## Proteins in a nuclear pore-enriched fraction of human DLD-1 cells carrying an auxin-degradable RCC1 (rows 1–190 of 2291)

Human DLD-1 colorectal cancer cells had both copies of the RCC1 gene tagged with an auxin-inducible degron, which lets the protein be destroyed quickly when auxin is added; these cells were left untreated. RCC1 is the chromatin-bound exchange factor that loads GTP onto Ran and so sets up the Ran gradient across the nuclear envelope. A fraction enriched in nuclear pore complexes was made by extracting the cells with Triton X-100 and a little SDS, digesting RNA, and then eluting what was left with the detergent Empigen.

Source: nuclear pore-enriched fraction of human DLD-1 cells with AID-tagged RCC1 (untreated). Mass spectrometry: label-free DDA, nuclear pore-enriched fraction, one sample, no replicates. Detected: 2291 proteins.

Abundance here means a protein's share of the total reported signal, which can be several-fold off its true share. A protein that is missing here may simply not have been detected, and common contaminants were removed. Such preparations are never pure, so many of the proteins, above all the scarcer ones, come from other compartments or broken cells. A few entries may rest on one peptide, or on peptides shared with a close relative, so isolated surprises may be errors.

{"symbol": "PLEC", "protein name": "Plectin", "amount (ppm)": 61000, "annotated in": "cytoplasm and cytoskeleton"}
{"symbol": "LMNA", "protein name": "Prelamin-A/C", "amount (ppm)": 42000, "annotated in": "nucleus and nucleoplasm"}
{"symbol": "RCC2", "protein name": "Protein RCC2", "amount (ppm)": 31000, "annotated in": "nucleus and nucleolus"}
{"symbol": "GAPDH", "protein name": "Glyceraldehyde-3-phosphate dehydrogenase", "amount (ppm)": 27000, "annotated in": "cytoplasm and cytosol"}
{"symbol": "DSP", "protein name": "Desmoplakin", "amount (ppm)": 20000, "annotated in": "cell junction and desmosome"}
{"symbol": "SFPQ", "protein name": "Splicing factor, proline- and glutamine-rich", "amount (ppm)": 19000, "annotated in": "nucleus and cytoplasm"}
{"symbol": "PARP1", "protein name": "Poly [ADP-ribose] polymerase 1", "amount (ppm)": 18000, "annotated in": "chromosome and nucleus"}
{"symbol": "AHNAK", "protein name": "Neuroblast differentiation-associated protein AHNAK", "amount (ppm)": 17000, "annotated in": "nucleus"}
{"symbol": "NONO", "protein name": "Non-POU domain-containing octamer-binding protein", "amount (ppm)": 16000, "annotated in": "nucleus and nucleolus"}
{"symbol": "LMNB1", "protein name": "Lamin-B1", "amount (ppm)": 15000, "annotated in": "nucleus"}
{"symbol": "SPTBN1", "protein name": "Spectrin beta chain, non-erythrocytic 1", "amount (ppm)": 13000, "annotated in": "cytoplasm and cytoskeleton"}
{"symbol": "HNRNPL", "protein name": "Heterogeneous nuclear ribonucleoprotein L", "amount (ppm)": 11000, "annotated in": "nucleus and nucleoplasm"}
{"symbol": "SPTAN1", "protein name": "Spectrin alpha chain, non-erythrocytic 1", "amount (ppm)": 11000, "annotated in": "cytoplasm and cytoskeleton"}
{"symbol": "LMNB2", "protein name": "Lamin-B2", "amount (ppm)": 9800, "annotated in": "nucleus"}
{"symbol": "HNRNPA3", "protein name": "Heterogeneous nuclear ribonucleoprotein A3", "amount (ppm)": 8800, "annotated in": "nucleus"}
{"symbol": "HNRNPU", "protein name": "Heterogeneous nuclear ribonucleoprotein U", "amount (ppm)": 8600, "annotated in": "nucleus and chromosome"}
{"symbol": "HNRNPA2B1", "protein name": "Heterogeneous nuclear ribonucleoproteins A2/B1", "amount (ppm)": 7100, "annotated in": "nucleus and nucleoplasm"}
{"symbol": "SYNCRIP", "protein name": "Heterogeneous nuclear ribonucleoprotein Q", "amount (ppm)": 6800, "annotated in": "cytoplasm and microsome"}
{"symbol": "TPR", "protein name": "Nucleoprotein TPR", "amount (ppm)": 6700, "annotated in": "nucleus and nuclear pore complex"}
{"symbol": "CORO1C", "protein name": "Coronin-1C", "amount (ppm)": 6500, "annotated in": "cell membrane and cell projection"}
{"symbol": "NOP56", "protein name": "Nucleolar protein 56", "amount (ppm)": 6500, "annotated in": "nucleus and nucleolus"}
{"symbol": "HNRNPC", "protein name": "Heterogeneous nuclear ribonucleoproteins C1/C2", "amount (ppm)": 6500, "annotated in": "nucleus"}
{"symbol": "FLNA", "protein name": "Filamin-A", "amount (ppm)": 6500, "annotated in": "cytoplasm and cell cortex"}
{"symbol": "LRWD1", "protein name": "Leucine-rich repeat and WD repeat-containing protein 1", "amount (ppm)": 6100, "annotated in": "nucleus and chromosome"}
{"symbol": "PPL", "protein name": "Periplakin", "amount (ppm)": 6000, "annotated in": "cell junction and desmosome"}
{"symbol": "SEPTIN9", "protein name": "Septin-9", "amount (ppm)": 5900, "annotated in": "cytoplasm and cytoskeleton"}
{"symbol": "HNRNPA1", "protein name": "Heterogeneous nuclear ribonucleoprotein A1", "amount (ppm)": 5800, "annotated in": "nucleus and cytoplasm"}
{"symbol": "DSG2", "protein name": "Desmoglein-2", "amount (ppm)": 5700, "annotated in": "cell membrane and cell junction"}
{"symbol": "NPM1", "protein name": "Nucleophosmin", "amount (ppm)": 5500, "annotated in": "nucleus and nucleolus"}
{"symbol": "DDX5", "protein name": "Probable ATP-dependent RNA helicase DDX5", "amount (ppm)": 5200, "annotated in": "nucleus and nucleolus"}
{"symbol": "LIMA1", "protein name": "LIM domain and actin-binding protein 1", "amount (ppm)": 4800, "annotated in": "cytoplasm and cell junction"}
{"symbol": "KHDRBS1", "protein name": "KH domain-containing, RNA-binding, signal transduction-associated protein 1", "amount (ppm)": 4700, "annotated in": "nucleus and cytoplasm"}
{"symbol": "PTBP1", "protein name": "Polypyrimidine tract-binding protein 1", "amount (ppm)": 4700, "annotated in": "nucleus"}
{"symbol": "HNRNPR", "protein name": "Heterogeneous nuclear ribonucleoprotein R", "amount (ppm)": 4600, "annotated in": "nucleus and microsome"}
{"symbol": "PKP2", "protein name": "Plakophilin-2", "amount (ppm)": 4500, "annotated in": "nucleus and cell junction"}
{"symbol": "SMCHD1", "protein name": "Structural maintenance of chromosomes flexible hinge domain-containing protein 1", "amount (ppm)": 4500, "annotated in": "chromosome"}
{"symbol": "PPIB", "protein name": "Peptidyl-prolyl cis-trans isomerase B", "amount (ppm)": 4100, "annotated in": "virion and endoplasmic reticulum"}
{"symbol": "DEK", "protein name": "Protein DEK", "amount (ppm)": 4000, "annotated in": "nucleus"}
{"symbol": "RBM14", "protein name": "RNA-binding protein 14", "amount (ppm)": 4000, "annotated in": "nucleus and nucleolus"}
{"symbol": "TJP1", "protein name": "Tight junction protein 1", "amount (ppm)": 4000, "annotated in": "cell membrane and cell junction"}
{"symbol": "SNRNP200", "protein name": "U5 small nuclear ribonucleoprotein 200 kDa helicase", "amount (ppm)": 3900, "annotated in": "nucleus"}
{"symbol": "MCM3", "protein name": "DNA replication licensing factor MCM3", "amount (ppm)": 3900, "annotated in": "nucleus and chromosome"}
{"symbol": "PRPF8", "protein name": "Pre-mRNA-processing-splicing factor 8", "amount (ppm)": 3900, "annotated in": "nucleus"}
{"symbol": "JUP", "protein name": "Junction plakoglobin", "amount (ppm)": 3800, "annotated in": "cell junction and adherens junction"}
{"symbol": "DDX17", "protein name": "Probable ATP-dependent RNA helicase DDX17", "amount (ppm)": 3800, "annotated in": "nucleus and nucleolus"}
{"symbol": "FUS", "protein name": "RNA-binding protein FUS", "amount (ppm)": 3700, "annotated in": "nucleus"}
{"symbol": "MYH9", "protein name": "Myosin-9", "amount (ppm)": 3600, "annotated in": "cytoplasm and cytoskeleton"}
{"symbol": "TOP2A", "protein name": "DNA topoisomerase 2-alpha", "amount (ppm)": 3500, "annotated in": "cytoplasm and nucleus"}
{"symbol": "CTTN", "protein name": "Src substrate cortactin", "amount (ppm)": 3500, "annotated in": "cytoplasm and cytoskeleton"}
{"symbol": "ILF3", "protein name": "Interleukin enhancer-binding factor 3", "amount (ppm)": 3500, "annotated in": "nucleus and nucleolus"}
{"symbol": "DDX21", "protein name": "Nucleolar RNA helicase 2", "amount (ppm)": 3400, "annotated in": "nucleus and nucleolus"}
{"symbol": "RANBP2", "protein name": "E3 SUMO-protein ligase RanBP2", "amount (ppm)": 3400, "annotated in": "nucleus and nuclear pore complex"}
{"symbol": "CORO1B", "protein name": "Coronin-1B", "amount (ppm)": 3300, "annotated in": "cytoplasm and cytoskeleton"}
{"symbol": "SMC3", "protein name": "Structural maintenance of chromosomes protein 3", "amount (ppm)": 3100, "annotated in": "nucleus and chromosome"}
{"symbol": "MYO1C", "protein name": "Unconventional myosin-Ic", "amount (ppm)": 3100, "annotated in": "cytoplasm and nucleus"}
{"symbol": "MISP", "protein name": "Mitotic interactor and substrate of PLK1", "amount (ppm)": 3100, "annotated in": "cell junction and focal adhesion"}
{"symbol": "MYO1B", "protein name": "Unconventional myosin-Ib", "amount (ppm)": 3100, "annotated in": ""}
{"symbol": "PPIA", "protein name": "Peptidyl-prolyl cis-trans isomerase A", "amount (ppm)": 3000, "annotated in": "cytoplasm and secreted"}
{"symbol": "CHD4", "protein name": "Chromodomain-helicase-DNA-binding protein 4", "amount (ppm)": 3000, "annotated in": "nucleus and cytoplasm"}
{"symbol": "MCM6", "protein name": "DNA replication licensing factor MCM6", "amount (ppm)": 2900, "annotated in": "nucleus and chromosome"}
{"symbol": "HSPA8", "protein name": "Heat shock cognate 71 kDa protein", "amount (ppm)": 2900, "annotated in": "cytoplasm and melanosome"}
{"symbol": "HNRNPA0", "protein name": "Heterogeneous nuclear ribonucleoprotein A0", "amount (ppm)": 2900, "annotated in": "nucleus"}
{"symbol": "EZR", "protein name": "Ezrin", "amount (ppm)": 2900, "annotated in": "apical cell membrane and cell projection"}
{"symbol": "MCM4", "protein name": "DNA replication licensing factor MCM4", "amount (ppm)": 2800, "annotated in": "nucleus and chromosome"}
{"symbol": "LMO7", "protein name": "LIM domain only protein 7", "amount (ppm)": 2700, "annotated in": ""}
{"symbol": "SMC1A", "protein name": "Structural maintenance of chromosomes protein 1A", "amount (ppm)": 2700, "annotated in": "nucleus and chromosome"}
{"symbol": "MCM2", "protein name": "DNA replication licensing factor MCM2", "amount (ppm)": 2700, "annotated in": "nucleus and chromosome"}
{"symbol": "EFTUD2", "protein name": "116 kDa U5 small nuclear ribonucleoprotein component", "amount (ppm)": 2600, "annotated in": "nucleus"}
{"symbol": "ALDOA", "protein name": "Fructose-bisphosphate aldolase A", "amount (ppm)": 2600, "annotated in": "cytoplasm and myofibril"}
{"symbol": "ACTG1", "protein name": "Actin, cytoplasmic 2", "amount (ppm)": 2600, "annotated in": "cytoplasm and cytoskeleton"}
{"symbol": "HMGB2", "protein name": "High mobility group protein B2", "amount (ppm)": 2600, "annotated in": "nucleus and chromosome"}
{"symbol": "CGN", "protein name": "Cingulin", "amount (ppm)": 2600, "annotated in": "cell junction and tight junction"}
{"symbol": "HNRNPK", "protein name": "Heterogeneous nuclear ribonucleoprotein K", "amount (ppm)": 2500, "annotated in": "cytoplasm and nucleus"}
{"symbol": "FLNB", "protein name": "Filamin-B", "amount (ppm)": 2500, "annotated in": "cytoplasm and cell cortex"}
{"symbol": "SNRNP70", "protein name": "U1 small nuclear ribonucleoprotein 70 kDa", "amount (ppm)": 2500, "annotated in": "nucleus and nucleoplasm"}
{"symbol": "MCM7", "protein name": "DNA replication licensing factor MCM7", "amount (ppm)": 2400, "annotated in": "nucleus and chromosome"}
{"symbol": "THOC2", "protein name": "THO complex subunit 2", "amount (ppm)": 2400, "annotated in": "nucleus and cytoplasm"}
{"symbol": "MCM5", "protein name": "DNA replication licensing factor MCM5", "amount (ppm)": 2400, "annotated in": "nucleus and chromosome"}
{"symbol": "NOLC1", "protein name": "Nucleolar and coiled-body phosphoprotein 1", "amount (ppm)": 2300, "annotated in": "nucleus and nucleolus"}
{"symbol": "PRPF19", "protein name": "Pre-mRNA-processing factor 19", "amount (ppm)": 2300, "annotated in": "nucleus and nucleoplasm"}
{"symbol": "NT5E", "protein name": "5'-nucleotidase", "amount (ppm)": 2300, "annotated in": "cell membrane"}
{"symbol": "NUP133", "protein name": "Nuclear pore complex protein Nup133", "amount (ppm)": 2300, "annotated in": "nucleus and nuclear pore complex"}
{"symbol": "ALDH18A1", "protein name": "Delta-1-pyrroline-5-carboxylate synthase", "amount (ppm)": 2300, "annotated in": "mitochondrion"}
{"symbol": "HCFC1", "protein name": "Host cell factor 1", "amount (ppm)": 2200, "annotated in": "cytoplasm and nucleus"}
{"symbol": "TCOF1", "protein name": "Treacle protein", "amount (ppm)": 2200, "annotated in": "nucleus and nucleolus"}
{"symbol": "ACIN1", "protein name": "Apoptotic chromatin condensation inducer in the nucleus", "amount (ppm)": 2200, "annotated in": "nucleus and nucleoplasm"}
{"symbol": "PSIP1", "protein name": "PC4 and SFRS1-interacting protein", "amount (ppm)": 2200, "annotated in": "nucleus"}
{"symbol": "PSPC1", "protein name": "Paraspeckle component 1", "amount (ppm)": 2200, "annotated in": "nucleus and nucleolus"}
{"symbol": "MKI67", "protein name": "Proliferation marker protein Ki-67", "amount (ppm)": 2200, "annotated in": "chromosome and nucleus"}
{"symbol": "DHX9", "protein name": "ATP-dependent RNA helicase A", "amount (ppm)": 2100, "annotated in": "nucleus and nucleoplasm"}
{"symbol": "SEPTIN2", "protein name": "Septin-2", "amount (ppm)": 2100, "annotated in": "cytoplasm and cytoskeleton"}
{"symbol": "MAP4", "protein name": "Microtubule-associated protein 4", "amount (ppm)": 2100, "annotated in": "cytoplasm and cytoskeleton"}
{"symbol": "SEPTIN11", "protein name": "Septin-11", "amount (ppm)": 2100, "annotated in": "cytoplasm and cytoskeleton"}
{"symbol": "ARPC1B", "protein name": "Actin-related protein 2/3 complex subunit 1B", "amount (ppm)": 2100, "annotated in": "cytoplasm and cytoskeleton"}
{"symbol": "NOP58", "protein name": "Nucleolar protein 58", "amount (ppm)": 2100, "annotated in": "nucleus and nucleolus"}
{"symbol": "ACTR2", "protein name": "Actin-related protein 2", "amount (ppm)": 2000, "annotated in": "cytoplasm and cytoskeleton"}
{"symbol": "ARID1A", "protein name": "AT-rich interactive domain-containing protein 1A", "amount (ppm)": 1900, "annotated in": "nucleus"}
{"symbol": "BUB3", "protein name": "Mitotic checkpoint protein BUB3", "amount (ppm)": 1900, "annotated in": "nucleus and chromosome"}
{"symbol": "ACTB", "protein name": "Actin, cytoplasmic 1", "amount (ppm)": 1900, "annotated in": "cytoplasm and cytoskeleton"}
{"symbol": "FBL", "protein name": "rRNA 2'-O-methyltransferase fibrillarin", "amount (ppm)": 1900, "annotated in": "nucleus and nucleolus"}
{"symbol": "SEPTIN7", "protein name": "Septin-7", "amount (ppm)": 1900, "annotated in": "cytoplasm and chromosome"}
{"symbol": "DHX15", "protein name": "ATP-dependent RNA helicase DHX15", "amount (ppm)": 1900, "annotated in": "nucleus and nucleolus"}
{"symbol": "SRSF3", "protein name": "Serine/arginine-rich splicing factor 3", "amount (ppm)": 1900, "annotated in": "nucleus and cytoplasm"}
{"symbol": "ADD1", "protein name": "Alpha-adducin", "amount (ppm)": 1900, "annotated in": "cytoplasm and cytoskeleton"}
{"symbol": "NUP210", "protein name": "Nuclear pore membrane glycoprotein 210", "amount (ppm)": 1900, "annotated in": "nucleus and nuclear pore complex"}
{"symbol": "TUBB", "protein name": "Tubulin beta chain", "amount (ppm)": 1800, "annotated in": "cytoplasm and cytoskeleton"}
{"symbol": "TAF15", "protein name": "TATA-binding protein-associated factor 2N", "amount (ppm)": 1800, "annotated in": "nucleus and cytoplasm"}
{"symbol": "TJP2", "protein name": "Tight junction protein 2", "amount (ppm)": 1700, "annotated in": "cell junction and adherens junction"}
{"symbol": "ACTR3", "protein name": "Actin-related protein 3", "amount (ppm)": 1700, "annotated in": "cytoplasm and cytoskeleton"}
{"symbol": "EWSR1", "protein name": "RNA-binding protein EWS", "amount (ppm)": 1700, "annotated in": "nucleus and cytoplasm"}
{"symbol": "PDCD11", "protein name": "Protein RRP5 homolog", "amount (ppm)": 1700, "annotated in": "nucleus and nucleolus"}
{"symbol": "NUP153", "protein name": "Nuclear pore complex protein Nup153", "amount (ppm)": 1700, "annotated in": "nucleus and nuclear pore complex"}
{"symbol": "HMGB1", "protein name": "High mobility group protein B1", "amount (ppm)": 1700, "annotated in": "nucleus and chromosome"}
{"symbol": "NCL", "protein name": "Nucleolin", "amount (ppm)": 1700, "annotated in": "nucleus and nucleolus"}
{"symbol": "CAPZA1", "protein name": "F-actin-capping protein subunit alpha-1", "amount (ppm)": 1700, "annotated in": "cytoplasm and cytoskeleton"}
{"symbol": "ILF2", "protein name": "Interleukin enhancer-binding factor 2", "amount (ppm)": 1600, "annotated in": "nucleus and nucleolus"}
{"symbol": "SUPT16H", "protein name": "FACT complex subunit SPT16", "amount (ppm)": 1600, "annotated in": "nucleus and chromosome"}
{"symbol": "HSD17B4", "protein name": "Peroxisomal multifunctional enzyme type 2", "amount (ppm)": 1600, "annotated in": "peroxisome"}
{"symbol": "SMARCC2", "protein name": "SWI/SNF complex subunit SMARCC2", "amount (ppm)": 1600, "annotated in": "nucleus"}
{"symbol": "CLTC", "protein name": "Clathrin heavy chain 1", "amount (ppm)": 1600, "annotated in": "cytoplasmic vesicle membrane and membrane"}
{"symbol": "CAPZB", "protein name": "F-actin-capping protein subunit beta", "amount (ppm)": 1600, "annotated in": "cytoplasm and cytoskeleton"}
{"symbol": "SAFB", "protein name": "Scaffold attachment factor B1", "amount (ppm)": 1600, "annotated in": "nucleus"}
{"symbol": "NUP214", "protein name": "Nuclear pore complex protein Nup214", "amount (ppm)": 1600, "annotated in": "nucleus and nuclear pore complex"}
{"symbol": "TOP1", "protein name": "DNA topoisomerase 1", "amount (ppm)": 1600, "annotated in": "nucleus and nucleolus"}
{"symbol": "DNMT1", "protein name": "DNA (cytosine-5)-methyltransferase 1", "amount (ppm)": 1500, "annotated in": "nucleus"}
{"symbol": "NUMA1", "protein name": "Nuclear mitotic apparatus protein 1", "amount (ppm)": 1500, "annotated in": "nucleus and nucleoplasm"}
{"symbol": "MYO1D", "protein name": "Unconventional myosin-Id", "amount (ppm)": 1500, "annotated in": "cytoplasm and perikaryon"}
{"symbol": "HSPA5", "protein name": "Endoplasmic reticulum chaperone BiP", "amount (ppm)": 1500, "annotated in": "endoplasmic reticulum and melanosome"}
{"symbol": "RECQL", "protein name": "ATP-dependent DNA helicase Q1", "amount (ppm)": 1500, "annotated in": "nucleus"}
{"symbol": "RBBP7", "protein name": "Histone-binding protein RBBP7", "amount (ppm)": 1500, "annotated in": "nucleus"}
{"symbol": "SF3B3", "protein name": "Splicing factor 3B subunit 3", "amount (ppm)": 1500, "annotated in": "nucleus"}
{"symbol": "DYNC1H1", "protein name": "Cytoplasmic dynein 1 heavy chain 1", "amount (ppm)": 1500, "annotated in": "cytoplasm and cytoskeleton"}
{"symbol": "MDH2", "protein name": "Malate dehydrogenase, mitochondrial", "amount (ppm)": 1500, "annotated in": "mitochondrion"}
{"symbol": "RBMX", "protein name": "RNA-binding motif protein, X chromosome", "amount (ppm)": 1500, "annotated in": "nucleus"}
{"symbol": "RAE1", "protein name": "mRNA export factor RAE1", "amount (ppm)": 1500, "annotated in": "cytoplasm and nucleus"}
{"symbol": "RALY", "protein name": "RNA-binding protein Raly", "amount (ppm)": 1500, "annotated in": "nucleus"}
{"symbol": "PRPF40A", "protein name": "Pre-mRNA-processing factor 40 homolog A", "amount (ppm)": 1400, "annotated in": "nucleus"}
{"symbol": "RUVBL1", "protein name": "RuvB-like 1", "amount (ppm)": 1400, "annotated in": "nucleus and nucleoplasm"}
{"symbol": "SMARCC1", "protein name": "SWI/SNF complex subunit SMARCC1", "amount (ppm)": 1400, "annotated in": "nucleus and cytoplasm"}
{"symbol": "TOP2B", "protein name": "DNA topoisomerase 2-beta", "amount (ppm)": 1400, "annotated in": "nucleus and nucleolus"}
{"symbol": "NUP93", "protein name": "Nuclear pore complex protein Nup93", "amount (ppm)": 1300, "annotated in": "nucleus and nuclear pore complex"}
{"symbol": "PRDX1", "protein name": "Peroxiredoxin-1", "amount (ppm)": 1300, "annotated in": "cytoplasm and melanosome"}
{"symbol": "SSRP1", "protein name": "FACT complex subunit SSRP1", "amount (ppm)": 1300, "annotated in": "nucleus and nucleolus"}
{"symbol": "GDF15", "protein name": "Growth/differentiation factor 15", "amount (ppm)": 1300, "annotated in": "secreted"}
{"symbol": "TCERG1", "protein name": "Transcription elongation regulator 1", "amount (ppm)": 1300, "annotated in": "nucleus"}
{"symbol": "NUP160", "protein name": "Nuclear pore complex protein Nup160", "amount (ppm)": 1300, "annotated in": "nucleus and nuclear pore complex"}
{"symbol": "WDR36", "protein name": "WD repeat-containing protein 36", "amount (ppm)": 1300, "annotated in": ""}
{"symbol": "FKBP3", "protein name": "Peptidyl-prolyl cis-trans isomerase FKBP3", "amount (ppm)": 1300, "annotated in": "nucleus"}
{"symbol": "SUB1", "protein name": "Activated RNA polymerase II transcriptional coactivator p15", "amount (ppm)": 1300, "annotated in": "nucleus"}
{"symbol": "TBL3", "protein name": "Transducin beta-like protein 3", "amount (ppm)": 1300, "annotated in": "nucleus and nucleolus"}
{"symbol": "NUP98", "protein name": "Nuclear pore complex protein Nup98-Nup96", "amount (ppm)": 1300, "annotated in": "nucleus and nuclear pore complex"}
{"symbol": "GPRC5A", "protein name": "Retinoic acid-induced protein 3", "amount (ppm)": 1300, "annotated in": "cell membrane and cytoplasmic vesicle membrane"}
{"symbol": "SF3B2", "protein name": "Splicing factor 3B subunit 2", "amount (ppm)": 1300, "annotated in": "nucleus"}
{"symbol": "EML4", "protein name": "Echinoderm microtubule-associated protein-like 4", "amount (ppm)": 1200, "annotated in": "cytoplasm and cytoskeleton"}
{"symbol": "APEX1", "protein name": "DNA repair nuclease/redox regulator APEX1", "amount (ppm)": 1200, "annotated in": "nucleus and nucleolus"}
{"symbol": "EPRS1", "protein name": "Bifunctional glutamate/proline--tRNA ligase", "amount (ppm)": 1200, "annotated in": "cytoplasm and cytosol"}
{"symbol": "KTN1", "protein name": "Kinectin", "amount (ppm)": 1200, "annotated in": "endoplasmic reticulum"}
{"symbol": "MACF1", "protein name": "Microtubule-actin cross-linking factor 1, isoforms 1/2/3/4/5", "amount (ppm)": 1200, "annotated in": "cytoplasm and cytoskeleton"}
{"symbol": "CRYZ", "protein name": "Quinone oxidoreductase", "amount (ppm)": 1200, "annotated in": "cytoplasm"}
{"symbol": "SVIL", "protein name": "Supervillin", "amount (ppm)": 1200, "annotated in": "cell membrane and cytoplasm"}
{"symbol": "CKAP4", "protein name": "Cytoskeleton-associated protein 4", "amount (ppm)": 1200, "annotated in": "endoplasmic reticulum and cell membrane"}
{"symbol": "ADD3", "protein name": "Gamma-adducin", "amount (ppm)": 1200, "annotated in": "cytoplasm and cytoskeleton"}
{"symbol": "SRRM2", "protein name": "Serine/arginine repetitive matrix protein 2", "amount (ppm)": 1200, "annotated in": "nucleus"}
{"symbol": "NUP205", "protein name": "Nuclear pore complex protein Nup205", "amount (ppm)": 1100, "annotated in": "nucleus and nuclear pore complex"}
{"symbol": "THOC1", "protein name": "THO complex subunit 1", "amount (ppm)": 1100, "annotated in": "nucleus and nucleoplasm"}
{"symbol": "RBBP4", "protein name": "Histone-binding protein RBBP4", "amount (ppm)": 1100, "annotated in": "nucleus and chromosome"}
{"symbol": "CTNND1", "protein name": "Catenin delta-1", "amount (ppm)": 1100, "annotated in": "cell junction and adherens junction"}
{"symbol": "SF3B1", "protein name": "Splicing factor 3B subunit 1", "amount (ppm)": 1100, "annotated in": "nucleus"}
{"symbol": "NAT10", "protein name": "RNA cytidine acetyltransferase", "amount (ppm)": 1100, "annotated in": "nucleus and nucleolus"}
{"symbol": "ABCF1", "protein name": "ATP-binding cassette sub-family F member 1", "amount (ppm)": 1100, "annotated in": "cytoplasm and nucleus"}
{"symbol": "RBM25", "protein name": "RNA-binding protein 25", "amount (ppm)": 1100, "annotated in": "nucleus and cytoplasm"}
{"symbol": "CD2AP", "protein name": "CD2-associated protein", "amount (ppm)": 1100, "annotated in": "cytoplasm and cytoskeleton"}
{"symbol": "DDX3X", "protein name": "ATP-dependent RNA helicase DDX3X", "amount (ppm)": 1100, "annotated in": "cell membrane and nucleus"}
{"symbol": "RRBP1", "protein name": "Ribosome-binding protein 1", "amount (ppm)": 1100, "annotated in": "endoplasmic reticulum"}
{"symbol": "UBTF", "protein name": "Nucleolar transcription factor 1", "amount (ppm)": 1000, "annotated in": "nucleus and nucleolus"}
{"symbol": "CBX5", "protein name": "Chromobox protein homolog 5", "amount (ppm)": 1000, "annotated in": "nucleus and chromosome"}
{"symbol": "HMGA1", "protein name": "High mobility group protein HMG-I/HMG-Y", "amount (ppm)": 1000, "annotated in": "nucleus and chromosome"}
{"symbol": "THRAP3", "protein name": "Thyroid hormone receptor-associated protein 3", "amount (ppm)": 1000, "annotated in": "nucleus and nucleoplasm"}
{"symbol": "SMARCA4", "protein name": "SWI/SNF-related matrix-associated actin-dependent regulator of chromatin subfamily A member 4", "amount (ppm)": 1000, "annotated in": "nucleus"}
{"symbol": "KDM1A", "protein name": "Lysine-specific histone demethylase 1A", "amount (ppm)": 1000, "annotated in": "nucleus and chromosome"}
{"symbol": "MPRIP", "protein name": "Myosin phosphatase Rho-interacting protein", "amount (ppm)": 1000, "annotated in": "cytoplasm and cytoskeleton"}
{"symbol": "ACTL6A", "protein name": "Actin-like protein 6A", "amount (ppm)": 1000, "annotated in": "nucleus"}
{"symbol": "CNN3", "protein name": "Calponin-3", "amount (ppm)": 990, "annotated in": ""}
{"symbol": "RACK1", "protein name": "Small ribosomal subunit protein RACK1", "amount (ppm)": 980, "annotated in": "cell membrane and cytoplasm"}
{"symbol": "BAIAP2", "protein name": "BAR/IMD domain-containing adapter protein 2", "amount (ppm)": 980, "annotated in": "cytoplasm and membrane"}
{"symbol": "ARPC1A", "protein name": "Actin-related protein 2/3 complex subunit 1A", "amount (ppm)": 980, "annotated in": "cytoplasm and cytoskeleton"}
{"symbol": "ADNP", "protein name": "Activity-dependent neuroprotector homeobox protein", "amount (ppm)": 970, "annotated in": "nucleus and chromosome"}
{"symbol": "POF1B", "protein name": "Protein POF1B", "amount (ppm)": 960, "annotated in": "cell junction and tight junction"}
{"symbol": "RRP9", "protein name": "U3 small nucleolar RNA-interacting protein 2", "amount (ppm)": 960, "annotated in": "nucleus and nucleolus"}
{"symbol": "CDH1", "protein name": "Cadherin-1", "amount (ppm)": 960, "annotated in": "cell junction and adherens junction"}

The fraction is crude and insoluble, so the nuclear lamina (lamins A/C, B1 and B2), plectin, desmosome proteins such as desmoplakin, plakoglobin, plakophilin-2 and desmoglein-2, and many hnRNPs and paraspeckle proteins (SFPQ, NONO) rank above most nucleoporins. The basket nucleoporin TPR is among the more abundant proteins.